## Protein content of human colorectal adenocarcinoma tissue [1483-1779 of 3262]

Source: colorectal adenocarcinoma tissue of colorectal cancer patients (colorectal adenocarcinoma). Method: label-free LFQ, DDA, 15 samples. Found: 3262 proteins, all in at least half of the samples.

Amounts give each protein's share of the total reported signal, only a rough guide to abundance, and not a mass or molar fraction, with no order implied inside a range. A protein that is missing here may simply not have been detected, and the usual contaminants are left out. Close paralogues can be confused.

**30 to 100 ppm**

| symbol | accession | protein name |
| --- | --- | --- |
| ACADSB | P45954 | Short/branched chain specific acyl-CoA dehydrogenase, mitochondrial |
| ACBD3 | Q9H3P7 | Golgi resident protein GCP60 |
| ACOT7 | O00154 | Cytosolic acyl coenzyme A thioester hydrolase |
| ACSL3 | O95573 | Fatty acid CoA ligase Acsl3 |
| ADGRE5 | P48960 | Adhesion G protein-coupled receptor E5 |
| ADRM1 | Q16186 | Proteasomal ubiquitin receptor ADRM1 |
| ADSL | P30566 | Adenylosuccinate lyase |
| AFDN | P55196 | Afadin |
| AFG3L2 | Q9Y4W6 | Mitochondrial inner membrane m-AAA protease component AFG3L2 |
| AKAP1 | Q92667 | A-kinase anchor protein 1, mitochondrial |
| AKR7A3 | O95154 | Aldo-keto reductase family 7 member A3 |
| ALDH5A1 | P51649 | Succinate-semialdehyde dehydrogenase, mitochondrial |
| ANKFY1 | Q9P2R3 | Rabankyrin-5 |
| ANPEP | P15144 | Aminopeptidase N |
| APOBR | Q0VD83 | Apolipoprotein B receptor |
| APPL1 | Q9UKG1 | DCC-interacting protein 13-alpha |
| ARHGEF1 | Q92888 | Rho guanine nucleotide exchange factor 1 |
| ARPC1B | O15143 | Actin-related protein 2/3 complex subunit 1B |
| ARPC5L | Q9BPX5 | Actin-related protein 2/3 complex subunit 5-like protein |
| ASMTL | O95671 | Probable bifunctional dTTP/UTP pyrophosphatase/methyltransferase protein |
| ASPH | Q12797 | Aspartyl/asparaginyl beta-hydroxylase |
| ATAD3A/ATAD3B | Q9NVI7 | ATPase family AAA domain-containing protein 3A |
| ATOX1 | O00244 | Copper transport protein ATOX1 |
| ATP1B3 | P54709 | Sodium/potassium-transporting ATPase subunit beta-3 |
| ATP2B4 | P23634 | Plasma membrane calcium-transporting ATPase 4 |
| ATP5MK | Q96IX5 | ATP synthase F(0) complex subunit k, mitochondrial |
| ATP6V0D1 | P61421 | V-type proton ATPase subunit d 1 |
| ATP6V1C1 | P21283 | V-type proton ATPase subunit C 1 |
| ATP6V1H | Q9UI12 | V-type proton ATPase subunit H |
| BCAP31 | P51572 | B-cell receptor-associated protein 31 |
| BCLAF1 | Q9NYF8 | Bcl-2-associated transcription factor 1 |
| BDH1 | Q02338 | D-beta-hydroxybutyrate dehydrogenase, mitochondrial |
| BLMH | Q13867 | Bleomycin hydrolase |
| BPI | P17213 | Bactericidal permeability-increasing protein |
| BUB3 | O43684 | Mitotic checkpoint protein BUB3 |
| BZW2 | Q9Y6E2 | eIF5-mimic protein 1 |
| C4A | P0C0L4 | Complement C4-A |
| C8B | P07358 | Complement component C8 beta chain |
| CASK | O14936 | Peripheral plasma membrane protein CASK |
| CASP6 | P55212 | Caspase-6 |
| CAVIN2 | O95810 | Caveolae-associated protein 2 |
| CCDC47 | Q96A33 | PAT complex subunit CCDC47 |
| CCDC6 | Q16204 | Coiled-coil domain-containing protein 6 |
| CD14 | P08571 | Monocyte differentiation antigen CD14 |
| CD74 | P04233 | HLA class II histocompatibility antigen gamma chain |
| CDC27 | P30260 | Cell division cycle protein 27 homolog |
| CIAPIN1 | Q6FI81 | Anamorsin |
| CMA1 | P23946 | Chymase |
| CNOT1 | A5YKK6 | CCR4-NOT transcription complex subunit 1 |
| COASY | Q13057 | Bifunctional coenzyme A synthase |
| COMMD1 | Q8N668 | COMM domain-containing protein 1 |
| COPG2 | Q9UBF2 | Coatomer subunit gamma-2 |
| COPS2 | P61201 | COP9 signalosome complex subunit 2 |
| COPS4 | Q9BT78 | COP9 signalosome complex subunit 4 |
| COX6C | P09669 | Cytochrome c oxidase subunit 6C |
| CRIP1 | P50238 | Cysteine-rich protein 1 |
| CRK | P46108 | Adapter molecule crk |
| CRTAP | O75718 | Cartilage-associated protein |
| CSDE1 | O75534 | Cold shock domain-containing protein E1 |
| CSTF2 | P33240 | Cleavage stimulation factor subunit 2 |
| CTBP1 | Q13363 | C-terminal-binding protein 1 |
| CTSA | P10619 | Lysosomal protective protein |
| CTSG | P08311 | Cathepsin G |
| CUL3 | Q13618 | Cullin-3 |
| CYB5A | P00167 | Cytochrome b5 |
| CYB5B | O43169 | Cytochrome b5 type B |
| CYB5R1 | Q9UHQ9 | NADH-cytochrome b5 reductase 1 |
| CZIB | Q9NWV4 | CXXC motif containing zinc binding protein |
| DCTPP1 | Q9H773 | dCTP pyrophosphatase 1 |
| DCXR | Q7Z4W1 | L-xylulose reductase |
| DDRGK1 | Q96HY6 | DDRGK domain-containing protein 1 |
| DDX46 | A0A0C4DG89 | Probable ATP-dependent RNA helicase DDX46 |
| DPP7 | Q9UHL4 | Dipeptidyl peptidase 2 |
| DPT | Q07507 | Dermatopontin |
| DRG1 | Q9Y295 | Developmentally-regulated GTP-binding protein 1 |
| DTYMK | P23919 | Thymidylate kinase |
| DUSP3 | P51452 | Dual specificity protein phosphatase 3 |
| DYNC1LI1 | Q9Y6G9 | Cytoplasmic dynein 1 light intermediate chain 1 |
| DYNLRB1 | Q9NP97 | Dynein light chain roadblock-type 1 |
| DYNLT1 | P63172 | Dynein light chain Tctex-type 1 |
| ECPAS | Q5VYK3 | Proteasome adapter and scaffold protein ECM29 |
| EDC4 | Q6P2E9 | Enhancer of mRNA-decapping protein 4 |
| EIF2S2 | P20042 | Eukaryotic translation initiation factor 2 subunit 2 |
| EIF3J | O75822 | Eukaryotic translation initiation factor 3 subunit J |
| EIF5 | P55010 | Eukaryotic translation initiation factor 5 |
| EIF5B | O60841 | Eukaryotic translation initiation factor 5B |
| ELOC | Q15369 | Elongin-C |
| EML2 | O95834 | Echinoderm microtubule-associated protein-like 2 |
| EPN1 | Q9Y6I3 | Epsin-1 |
| EPS8L2 | Q9H6S3 | Epidermal growth factor receptor kinase substrate 8-like protein 2 |
| ERGIC1 | Q969X5 | Endoplasmic reticulum-Golgi intermediate compartment protein 1 |
| ESYT2 | A0FGR8 | Extended synaptotagmin-2 |
| EWSR1 | Q01844 | RNA-binding protein EWS |
| FAF2 | Q96CS3 | FAS-associated factor 2 |
| FAH | P16930 | Fumarylacetoacetase |
| FBLN5 | Q9UBX5 | Fibulin-5 |
| FDXR | P22570 | NADPH:adrenodoxin oxidoreductase, mitochondrial |
| FEN1 | P39748 | Flap endonuclease 1 |
| FERMT1 | Q9BQL6 | Fermitin family homolog 1 |
| FKBP5 | Q13451 | Peptidyl-prolyl cis-trans isomerase FKBP5 |
| FKBP9 | O95302 | Peptidyl-prolyl cis-trans isomerase FKBP9 |
| FLOT2 | Q14254 | Flotillin-2 |
| FMOD | Q06828 | Fibromodulin |
| FNTA | P49354 | Protein farnesyltransferase/geranylgeranyltransferase type-1 subunit alpha |
| GBA1 | P04062 | Lysosomal acid glucosylceramidase |
| GBF1 | Q92538 | Golgi-specific brefeldin A-resistance guanine nucleotide exchange factor 1 |
| GBP2 | P32456 | Guanylate-binding protein 2 |
| GCA | P28676 | Grancalcin |
| GFM1 | E5KND7 | Elongation factor G, mitochondrial |
| GGT5 | P36269 | Glutathione hydrolase 5 proenzyme |
| GLS | O94925 | Glutaminase kidney isoform, mitochondrial |
| GNA11 | P29992 | Guanine nucleotide-binding protein subunit alpha-11 |
| GNAI3 | P08754 | Guanine nucleotide-binding protein G(i) subunit alpha-3 |
| GNAS | P63092 | Guanine nucleotide-binding protein G(s) subunit alpha isoforms short |
| GNB4 | Q9HAV0 | Guanine nucleotide-binding protein subunit beta-4 |
| GNG12 | Q9UBI6 | Guanine nucleotide-binding protein G(I)/G(S)/G(O) subunit gamma-12 |
| GNPNAT1 | Q96EK6 | Glucosamine 6-phosphate N-acetyltransferase |
| GPX2 | P18283 | Glutathione peroxidase 2 |
| GRPEL1 | Q9HAV7 | GrpE protein homolog 1, mitochondrial |
| HCLS1 | P14317 | Hematopoietic lineage cell-specific protein |
| HEBP1 | Q9NRV9 | Heme-binding protein 1 |
| HLA-A | P04439 | HLA class I histocompatibility antigen, A alpha chain |
| HMOX2 | P30519 | Heme oxygenase 2 |
| HSBP1 | O75506 | Heat shock factor-binding protein 1 |
| HTATIP2 | Q9BUP3 | Protein HTATIP2 |
| IDH3B | O43837 | Isocitrate dehydrogenase [NAD] subunit beta, mitochondrial |
| IFI16 | D3DUZ3 |  |
| IFI35 | P80217 | Interferon-induced 35 kDa protein |
| IGF2R | P11717 | Cation-independent mannose-6-phosphate receptor |
| IGKV1D-39/IGKV1-39 | P04432 | Immunoglobulin kappa variable 1D-39 |
| IKBIP | Q70UQ0 | Inhibitor of nuclear factor kappa-B kinase-interacting protein |
| IMPA1 | P29218 | Inositol monophosphatase 1 |
| IPO4 | Q8TEX9 | Importin-4 |
| IPO9 | Q96P70 | Importin-9 |
| IRGQ | Q8WZA9 | Immunity-related GTPase family Q protein |
| ISOC1 | Q96CN7 | Isochorismatase domain-containing protein 1 |
| IST1 | P53990 | IST1 homolog |
| ITGA5 | P08648 | Integrin alpha-5 |
| ITGAM | P11215 | Integrin alpha-M |
| ITIH3 | Q06033 | Inter-alpha-trypsin inhibitor heavy chain H3 |
| KIF13B | Q9NQT8 | Kinesin-like protein KIF13B |
| KPNA1 | P52294 | Importin subunit alpha-5 |
| LAD1 | O00515 | Ladinin-1 |
| LMCD1 | Q9NZU5 | LIM and cysteine-rich domains protein 1 |
| LRBA | P50851 | Lipopolysaccharide-responsive and beige-like anchor protein |
| LRRFIP1 | Q32MZ4 | Leucine-rich repeat flightless-interacting protein 1 |
| LUC7L3 | O95232 | Luc7-like protein 3 |
| MAP1S | Q66K74 | Microtubule-associated protein 1S |
| MAP2K2 | P36507 | Dual specificity mitogen-activated protein kinase kinase 2 |
| MAPK14 | Q16539 | Mitogen-activated protein kinase 14 |
| MAVS | Q7Z434 | Mitochondrial antiviral-signaling protein |
| MCAM | P43121 | Cell surface glycoprotein MUC18 |
| MCM3 | P25205 | DNA replication licensing factor MCM3 |
| MCM6 | Q14566 | DNA replication licensing factor MCM6 |
| MCM7 | P33993 | DNA replication licensing factor MCM7 |
| MESD | Q14696 | LRP chaperone MESD |
| METAP1 | P53582 | Methionine aminopeptidase 1 |
| MICOS13 | Q5XKP0 | MICOS complex subunit MIC13 |
| MPI | P34949 | Mannose-6-phosphate isomerase |
| MRC2 | Q9UBG0 | C-type mannose receptor 2 |
| MRI1 | Q9BV20 | Methylthioribose-1-phosphate isomerase |
| MXRA5 | Q9NR99 | Matrix-remodeling-associated protein 5 |
| MYDGF | Q969H8 | Myeloid-derived growth factor |
| MYO18A | Q92614 | Unconventional myosin-XVIIIa |
| NAA15 | Q9BXJ9 | N-alpha-acetyltransferase 15, NatA auxiliary subunit |
| NAT10 | Q9H0A0 | RNA cytidine acetyltransferase |
| NCBP1 | Q09161 | Nuclear cap-binding protein subunit 1 |
| NCLN | Q969V3 | BOS complex subunit NCLN |
| NCSTN | Q92542 | Nicastrin |
| NDUFB9 | Q9Y6M9 | NADH dehydrogenase [ubiquinone] 1 beta subcomplex subunit 9 |
| NES | P48681 | Nestin |
| NEXN | Q0ZGT2 | Nexilin |
| NPEPL1 | Q8NDH3 | Probable aminopeptidase NPEPL1 |
| NQO1 | P15559 | NAD(P)H dehydrogenase [quinone] 1 |
| NT5C | Q8TCD5 | 5'(3')-deoxyribonucleotidase, cytosolic type |
| NT5C3A | Q9H0P0 | Cytosolic 5'-nucleotidase 3A |
| NUDT5 | Q9UKK9 | ADP-sugar pyrophosphatase |
| NUP133 | Q8WUM0 | Nuclear pore complex protein Nup133 |
| NUP155 | O75694 | Nuclear pore complex protein Nup155 |
| NUP205 | Q92621 | Nuclear pore complex protein Nup205 |
| OAT | P04181 | Ornithine aminotransferase, mitochondrial |
| OSBP | P22059 | Oxysterol-binding protein 1 |
| OXSR1 | O95747 | Serine/threonine-protein kinase OSR1 |
| P0DOX7 | P0DOX7 | Immunoglobulin kappa light chain |
| PABPC4 | Q13310 | Polyadenylate-binding protein 4 |
| PADI4 | Q9UM07 | Protein-arginine deiminase type-4 |
| PCCB | P05166 | Propionyl-CoA carboxylase beta chain, mitochondrial |
| PDE12 | Q6L8Q7 | 2',5'-phosphodiesterase 12 |
| PDS5B | Q9NTI5 | Sister chromatid cohesion protein PDS5 homolog B |
| PLCG2 | P16885 | 1-phosphatidylinositol 4,5-bisphosphate phosphodiesterase gamma-2 |
| PLEKHO2 | Q8TD55 | Pleckstrin homology domain-containing family O member 2 |
| PLOD3 | O60568 | Multifunctional procollagen lysine hydroxylase and glycosyltransferase LH3 |
| PMM2 | O15305 | Phosphomannomutase 2 |
| PMPCB | O75439 | Mitochondrial-processing peptidase subunit beta |
| PNPO | Q9NVS9 | Pyridoxine-5'-phosphate oxidase |
| POLDIP2 | Q9Y2S7 | Polymerase delta-interacting protein 2 |
| POLR2E | P19388 | DNA-directed RNA polymerases I, II, and III subunit RPABC1 |
| PPIF | P30405 | Peptidyl-prolyl cis-trans isomerase F, mitochondrial |
| PPP1R14B | Q96C90 | Protein phosphatase 1 regulatory subunit 14B |
| PPP3R1 | P63098 | Calcineurin subunit B type 1 |
| PRKAG1 | P54619 | 5'-AMP-activated protein kinase subunit gamma-1 |
| PRKRA | O75569 | Interferon-inducible double-stranded RNA-dependent protein kinase activator A |
| PRPH | P41219 | Peripherin |
| PSMB9 | P28065 | Proteasome subunit beta type-9 |
| PSMD4 | P55036 | 26S proteasome non-ATPase regulatory subunit 4 |
| PSMD8 | P48556 | 26S proteasome non-ATPase regulatory subunit 8 |
| PSMF1 | Q92530 | Proteasome inhibitor PI31 subunit |
| PTPN11 | Q06124 | Tyrosine-protein phosphatase non-receptor type 11 |
| PURA | Q00577 | Transcriptional activator protein Pur-alpha |
| Q6P5S3 | Q6P5S3 | Ig-like domain-containing protein |
| QDPR | P09417 | Dihydropteridine reductase |
| QSOX1 | O00391 | Sulfhydryl oxidase 1 |
| RAB1A | P62820 | Ras-related protein Rab-1A |
| RAB21 | Q9UL25 | Ras-related protein Rab-21 |
| RAC2 | P15153 | Ras-related C3 botulinum toxin substrate 2 |
| RAD50 | Q92878 | DNA repair protein RAD50 |
| RBM47 | B7ZLP7 | RNA-binding protein 47 |
| RBM8A | Q9Y5S9 | RNA-binding protein 8A |
| RBMX | P38159 | RNA-binding motif protein, X chromosome |
| RCN2 | Q14257 | Reticulocalbin-2 |
| ROCK2 | O75116 | Rho-associated protein kinase 2 |
| RPA2 | P15927 | Replication protein A 32 kDa subunit |
| RPA3 | P35244 | Replication protein A 14 kDa subunit |
| RPL21 | P46778 | Large ribosomal subunit protein eL21 |
| RPL26L1/RPL26 | Q9UNX3 | Ribosomal protein uL24-like |
| RPL27 | P61353 | Large ribosomal subunit protein eL27 |
| RPL34 | P49207 | Large ribosomal subunit protein eL34 |
| RPL35A | P18077 | Large ribosomal subunit protein eL33 |
| RPRD1B | Q9NQG5 | Regulation of nuclear pre-mRNA domain-containing protein 1B |
| RPS26/RPS26P11 | P62854 | Small ribosomal subunit protein eS26 |
| RPS6KA3 | P51812 | Ribosomal protein S6 kinase alpha-3 |
| RRAS | P10301 | Ras-related protein R-Ras |
| RRM1 | P23921 | Ribonucleoside-diphosphate reductase large subunit |
| RTCA | O00442 | RNA 3'-terminal phosphate cyclase |
| RTN3 | O95197 | Reticulon-3 |
| S100A13 | Q99584 | Protein S100-A13 |
| SAMM50 | Q9Y512 | Sorting and assembly machinery component 50 homolog |
| SAP18 | O00422 | Histone deacetylase complex subunit SAP18 |
| SDCBP | O00560 | Syntenin-1 |
| SDF4 | Q9BRK5 | 45 kDa calcium-binding protein |
| SEC16A | O15027 | Protein transport protein Sec16A |
| SEC24A | O95486 | Protein transport protein Sec24A |
| SELENOF | O60613 | Selenoprotein F |
| SERPINB9 | P50453 | Serpin B9 |
| SFXN3 | Q9BWM7 | Sideroflexin-3 |
| SH3GLB1 | Q9Y371 | Endophilin-B1 |
| SLC25A12 | O75746 | Electrogenic aspartate/glutamate antiporter SLC25A12, mitochondrial |
| SLIRP | Q9GZT3 | SRA stem-loop-interacting RNA-binding protein, mitochondrial |
| SLMAP | Q14BN4 | Sarcolemmal membrane-associated protein |
| SMARCA4 | P51532 | SWI/SNF-related matrix-associated actin-dependent regulator of chromatin subfamily A member 4 |
| SNRPA | P09012 | U1 small nuclear ribonucleoprotein A |
| SNRPB/SNRPN | P14678 | Small nuclear ribonucleoprotein-associated proteins B and B' |
| SNRPG/SNRPGP15 | P62308 | Small nuclear ribonucleoprotein G |
| SNX1 | Q13596 | Sorting nexin-1 |
| SNX5 | Q9Y5X3 | Sorting nexin-5 |
| SNX6 | Q9UNH7 | Sorting nexin-6 |
| SPARC | P09486 | SPARC |
| SRC | P12931 | Proto-oncogene tyrosine-protein kinase Src |
| SRP54 | P61011 | Signal recognition particle subunit SRP54 |
| SRP68 | Q9UHB9 | Signal recognition particle subunit SRP68 |
| SRPRB | Q9Y5M8 | Signal recognition particle receptor subunit beta |
| SRRM2 | Q9UQ35 | Serine/arginine repetitive matrix protein 2 |
| STARD10 | Q9Y365 | START domain-containing protein 10 |
| STAT2 | R9QGC0 | Signal transducer and activator of transcription |
| STAT5B | P51692 | Signal transducer and activator of transcription 5B |
| STK39 | Q9UEW8 | STE20/SPS1-related proline-alanine-rich protein kinase |
| STMN1 | P16949 | Stathmin |
| STT3A | P46977 | Dolichyl-diphosphooligosaccharide--protein glycosyltransferase subunit STT3A |
| STXBP3 | O00186 | Syntaxin-binding protein 3 |
| SULT1A1 | P50225 | Sulfotransferase 1A1 |
| SYAP1 | Q96A49 | Synapse-associated protein 1 |
| SYPL1 | Q16563 | Synaptophysin-like protein 1 |
| TBCB | Q99426 | Tubulin-folding cofactor B |
| TIMM44 | O43615 | Mitochondrial import inner membrane translocase subunit TIM44 |
| TIMP1 | P01033 | Metalloproteinase inhibitor 1 |
| TIPRL | O75663 | TIP41-like protein |
| TLN2 | Q9Y4G6 | Talin-2 |
| TM9SF4 | Q92544 | Transmembrane 9 superfamily member 4 |
| TMED9 | Q9BVK6 | Transmembrane emp24 domain-containing protein 9 |
| TNS3 | Q68CZ2 | Tensin-3 |
| TOMM22 | Q9NS69 | Mitochondrial import receptor subunit TOM22 homolog |
| TSNAX | Q99598 | Translin-associated protein X |
| U2AF1 | Q01081 | Splicing factor U2AF 35 kDa subunit |
| UBA3 | Q8TBC4 | NEDD8-activating enzyme E1 catalytic subunit |
| UBA5 | Q9GZZ9 | Ubiquitin-like modifier-activating enzyme 5 |
| UBQLN4 | Q9NRR5 | Ubiquilin-4 |
| UBXN1 | Q04323 | UBX domain-containing protein 1 |
| UFC1 | Q9Y3C8 | Ubiquitin-fold modifier-conjugating enzyme 1 |
| UNC45A | Q9H3U1 | Protein unc-45 homolog A |
| UROD | P06132 | Uroporphyrinogen decarboxylase |
| USP15 | Q9Y4E8 | Ubiquitin carboxyl-terminal hydrolase 15 |
| V-kappa-3 | A0N5G5 | Rheumatoid factor D5 light chain |
| VBP1 | P61758 | Prefoldin subunit 3 |
| VPS13C | Q709C8 | Intermembrane lipid transfer protein VPS13C |
| WASF2 | Q9Y6W5 | Actin-binding protein WASF2 |
| XPO7 | Q9UIA9 | Exportin-7 |
| ZC3HAV1 | Q7Z2W4 | Zinc finger CCCH-type antiviral protein 1 |